## Sus scrofa CD81 antigen (NP_001072147.1)

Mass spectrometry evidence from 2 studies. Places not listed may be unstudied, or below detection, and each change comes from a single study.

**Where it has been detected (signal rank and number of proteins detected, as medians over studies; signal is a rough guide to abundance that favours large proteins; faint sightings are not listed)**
muscle satellite cells; #970 of 2700 (1 study)
skeletal muscle; #870 of 2100 (1 study)
skeletal muscle (thigh); #1100 of 1700 (1 study)